== C34B2.8, NADH dehydrogenase [ubiquinone] 1 alpha subcomplex subunit 13, Caenorhabditis elegans ==

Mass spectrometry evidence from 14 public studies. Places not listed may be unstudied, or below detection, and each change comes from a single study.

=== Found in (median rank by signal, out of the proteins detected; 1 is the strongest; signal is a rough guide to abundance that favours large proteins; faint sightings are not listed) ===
• young adult; rank 640 of 4900 (3 studies, 470 to 1700)
• whole organism; rank 950 of 3800 (3 studies, 840 to 2100)
• intestine; rank 720 of 2100 (1 study)
• whole animal; rank 1200 of 6000 (1 study)
• dauer larva; rank 920 of 3100 (1 study)
• larva; rank 1000 of 3300 (1 study)
• gonad; rank 930 of 2500 (1 study)
• whole body; rank 1700 of 5100 (3 studies, 1400 to 1900)

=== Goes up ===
• adult day 10 vs adult day 1, in single whole adult Caenorhabditis elegans worms: 2× (n=10)
• adult day 5 vs adult day 1, in single whole adult Caenorhabditis elegans worms: 2.1× (n=11)

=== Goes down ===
• added Sip1 vs no added chaperone, in soluble fraction of lysate from non-synchronized hsp-17 deletion Caenorhabditis elegans heated at 37 °C: 1.7× (n=4)
• day 5 vs day 1 of adulthood, wild type, in whole adult C. elegans worms: 1.9× (n=4)

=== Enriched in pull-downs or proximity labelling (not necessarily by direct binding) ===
• Sip1 pull-down vs pre-immune serum control, at 20 °C, in antiserum co-immunoprecipitations from lysate of mixed-stage Caenorhabditis elegans worms: quantified only in Sip1 20 °C (n=3)
• Hsp16.2 pull-down vs pre-immune serum control, at 20 °C, in antiserum co-immunoprecipitations from lysate of mixed-stage Caenorhabditis elegans worms: quantified only in Hsp16.2 20 °C (n=3)
• Sip1 pull-down vs pre-immune serum control, at 37 °C, in antiserum co-immunoprecipitations from lysate of mixed-stage Caenorhabditis elegans worms: quantified only in Sip1 37 °C (n=3)
• Hsp16.2 pull-down vs pre-immune serum control, at 37 °C, in antiserum co-immunoprecipitations from lysate of mixed-stage Caenorhabditis elegans worms: quantified only in Hsp16.2 37 °C (n=3)

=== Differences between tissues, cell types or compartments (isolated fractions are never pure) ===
• gonad vs intestine, single-worm tissue, in Caenorhabditis elegans: 1.8× lower (n=6)
• gonad vs intestine, tissue pooled from five worms, in Caenorhabditis elegans: 2.4× lower (n=4)
• gonad vs intestine, in Caenorhabditis elegans: 2.2× lower (n=3)